== Oryza sativa Os07g0469100, Os07g0469100 protein ==

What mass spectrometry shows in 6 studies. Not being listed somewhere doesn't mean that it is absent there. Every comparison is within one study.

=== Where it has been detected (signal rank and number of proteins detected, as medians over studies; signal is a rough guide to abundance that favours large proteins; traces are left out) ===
- seedling	rank 860 of 4200 (1 study)
- leaf	rank 2200 of 6800 (4 studies, 780 to 5300)
- shoot (Oryza sativa with Rhizoctonia solani)	rank 2400 of 4300 (1 study)
- shoot	rank 2600 of 4300 (1 study)

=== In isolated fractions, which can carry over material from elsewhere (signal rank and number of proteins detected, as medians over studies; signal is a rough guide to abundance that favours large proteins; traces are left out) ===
- shoot, extracellular vesicles (Oryza sativa with Rhizoctonia solani)	rank 970 of 3300 (1 study)